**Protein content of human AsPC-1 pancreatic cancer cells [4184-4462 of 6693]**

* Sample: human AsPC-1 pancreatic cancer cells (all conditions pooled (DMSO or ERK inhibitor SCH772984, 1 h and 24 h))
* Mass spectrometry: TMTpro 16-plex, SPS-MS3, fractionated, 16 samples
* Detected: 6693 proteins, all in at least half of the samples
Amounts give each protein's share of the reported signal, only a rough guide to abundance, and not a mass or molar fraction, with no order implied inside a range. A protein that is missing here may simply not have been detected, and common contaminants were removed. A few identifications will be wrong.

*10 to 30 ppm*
symbol	protein_id
ABHD6	Q9BV23
ACBD6	Q9BR61
ADGRF1	Q5T601
AFG2B	Q9BVQ7
ALAS1	P13196
ALG8	Q9BVK2
ALG9	Q9H6U8
AMACR	Q9UHK6
AMIGO2	Q86SJ2
ANAPC7	Q9UJX3
ANKRD44	Q8N8A2
APOBEC3C	Q9NRW3
ARHGEF11	O15085
ARID1B	Q8NFD5
ARL2	P36404
ASF1A	Q9Y294
ATP6AP2	O75787
AURKB	Q96GD4
BACC1	Q8IXM2
BCKDHB	P21953
BCL2L12	Q9HB09
BET1L	Q9NYM9
BMP2K	Q9NSY1
BPHL	Q86WA6
BRD8	Q9H0E9
BRWD1	Q9NSI6
BUB1B	O60566
C19orf53	Q9UNZ5
CAMLG	P49069
CASC3	O15234
CASP10	Q92851
CC2D1A	Q6P1N0
CCDC137	Q6PK04
CCDC150	Q8NCX0
CCDC90B	Q9GZT6
CCDC97	Q96F63
CCM2	Q9BSQ5
CCNL1	Q9UK58
CCS	O14618
CD99	P14209
CDK17	Q00537
CDK4	P11802
CEPT1	Q9Y6K0
CHAF1B	Q13112
CHCHD6	Q9BRQ6
CHEK2	O96017
CHUK	O15111
CLPTM1L	Q96KA5
CNOT11	Q9UKZ1
COMMD8	Q9NX08
COMTD1	Q86VU5
COX15	Q7KZN9
CRELD2	Q6UXH1
CRIPT	Q9P021
CYB5A	P00167
DAPK3	O43293
DCBLD2	Q96PD2
DDX31	Q9H8H2
DHPS	P49366
DHX40	Q8IX18
DNAJC5	Q9H3Z4
DNMBP	Q6XZF7
DRAP1	Q14919
DUS3L	Q96G46
DUSP4	Q13115
DVL2	O14641
ECD	O95905
ECSIT	Q9BQ95
EDEM3	Q9BZQ6
EFR3A	Q14156
EHMT2	Q96KQ7
EIF4ENIF1	Q9NRA8
ELF3	P78545
EMC7	Q9NPA0
ENY2	Q9NPA8
ERCC5	P28715
ERI3	O43414
ETV6	P41212
FADS2	O95864
FAM210A	Q96ND0
FAM91A1	Q658Y4
FAM98A	Q8NCA5
FBXO38	Q6PIJ6
FHIP2A	Q5W0V3
FIBP	O43427
FNBP1	Q96RU3
GALT	P07902
GCC1	Q96CN9
GCHFR	P30047
GCLM	P48507
GEMIN2	O14893
GGA3	Q9NZ52
GINS2	Q9Y248
GM2A	P17900
GPAT4	Q86UL3
GPATCH4	Q5T3I0
GPN1	Q9HCN4
GRB10	Q13322
GSKIP	Q9P0R6
GTF2H3	Q13889
HMCES	Q96FZ2
HOOK2	Q96ED9
HPGD	P15428
IGF2	P01344
IMPDH1	P20839
INCENP	Q9NQS7
INTS12	Q96CB8
INTS9	Q9NV88
IRF2BP1	Q8IU81
ISCU	Q9H1K1
ITPRIP	Q8IWB1
KATNA1	O75449
KCTD15	Q96SI1
KIAA0319L	Q8IZA0
KIAA1143	Q96AT1
KIF22	Q14807
KIFAP3	Q92845
KSR1	Q8IVT5
LAMTOR5	O43504
LIN7C	Q9NUP9
LLGL1	Q15334
LRRC14	Q15048
LRRC20	Q8TCA0
LRRC57	Q8N9N7
LZIC	Q8WZA0
MACO1	Q8N5G2
MAP7D3	Q8IWC1
MBOAT2	Q6ZWT7
MCEE	Q96PE7
MCUB	Q9NWR8
MECOM	Q03112
MECR	Q9BV79
MED23	Q9ULK4
METTL14	Q9HCE5
METTL2B	Q6P1Q9
MFSD5	Q6N075
MIER1	Q8N108
MIS18BP1	Q6P0N0
MKLN1	Q9UL63
MLF2	Q15773
MMGT1	Q8N4V1
MNAT1	P51948
MORC2	Q9Y6X9
MPC2	O95563
MRPL14	Q6P1L8
MRPL23	Q16540
MSMO1	Q15800
MSRB2	Q9Y3D2
MT-CYB	P00156
MT-ND1	P03886
MT-ND5	P03915
MTERF4	Q7Z6M4
MTG1	Q9BT17
MYO9A	B2RTY4
NANP	Q8TBE9
NAT1	P18440
NBEAL1	Q6ZS30
NCOA7	Q8NI08
NDUFA7	O95182
NDUFB1	O75438
NDUFC1	O43677
NDUFS7	O75251
NEMP1	O14524
NFRKB	Q6P4R8
NFX1	Q12986
NHEJ1	Q9H9Q4
NOPCHAP1	Q8N5I9
NRBF2	Q96F24
NSL1	Q96IY1
NTMT1	Q9BV86
NTSR1	P30989
NUBPL	Q8TB37
NUDT8	Q8WV74
OTUD6B	Q8N6M0
OXSM	Q9NWU1
PAAF1	Q9BRP4
PAM	P19021
PARVB	Q9HBI1
PDE4D	Q08499
PDRG1	Q9NUG6
PDXP	Q96GD0
PEX13	Q92968
PHKA1	P46020
PIGO	Q8TEQ8
PINX1	Q96BK5
PITHD1	Q9GZP4
PLCD3	Q8N3E9
PNISR	Q8TF01
POLA2	Q14181
POLK	Q9UBT6
POLR2J/POLR2J3/POLR2J2	P52435
POLR3E	Q9NVU0
PPP1R13B	Q96KQ4
PRIM1	P49642
PROSER2	Q86WR7
PRR15	Q8IV56
PSMB9	P28065
PSPH	P78330
PTPRA	P18433
PTPRH	Q9HD43
PUS1	Q9Y606
RAB11B	Q15907
RAB27B	O00194
RAB43	Q86YS6
RAB4A	P20338
RAD18	Q9NS91
RAMAC/RAMACL	Q9BTL3
RBM3	P98179
RCL1	Q9Y2P8
REPS1	Q96D71
RFX1	P22670
RNF2	Q99496
RTN4IP1	Q8WWV3
S100A14	Q9HCY8
S100P	P25815
SACS	Q9NZJ4
SBF2	Q86WG5
SDHAF3	Q9NRP4
SETD7	Q8WTS6
SEZ6L2	Q6UXD5
SH3BP4	Q9P0V3
SLC12A4	Q9UP95
SLC1A1	P43005
SLC20A1	Q8WUM9
SLC25A17	O43808
SLC25A40	Q8TBP6
SLC9A1	P19634
SLC9A3	P48764
SLCO4A1	Q96BD0
SMG5	Q9UPR3
SNAPIN	O95295
SNX4	O95219
SPAG1	Q07617
SPAG7	O75391
SPINT2	O43291
SUMF1	Q8NBK3
TACO1	Q9BSH4
TARBP1	Q13395
TCF20	Q9UGU0
TEP1	Q99973
TIMM29	Q9BSF4
TIMP1	P01033
TLK2	Q86UE8
TMEM230	Q96A57
TMEM68	Q96MH6
TMEM87A	Q8NBN3
TMX3	Q96JJ7
TMX4	Q9H1E5
TNFRSF10A	O00220
TOM1	O60784
TP53BP2	Q13625
TRABD	Q9H4I3
TRADD	Q15628
TRAPPC6B	Q86SZ2
TRIM27	P14373
TRMT2A	Q8IZ69
TSC2	P49815
TSEN34	Q9BSV6
UBAC1	Q9BSL1
UBR2	Q8IWV8
UQCC6	Q69YU5
USP19	O94966
USP25	Q9UHP3
UTP23	Q9BRU9
VPS11	Q9H270
VPS18	Q9P253
VPS41	P49754
VTI1A	Q96AJ9
WARS2	Q9UGM6
WDR35	Q9P2L0
WDR45	Q9Y484
WRNIP1	Q96S55
ZC2HC1A	Q96GY0
ZC3H7B	Q9UGR2
ZDHHC13	Q8IUH4
ZFAND6	Q6FIF0
ZFYVE21	Q9BQ24
ZMYM2	Q9UBW7
ZNF217	O75362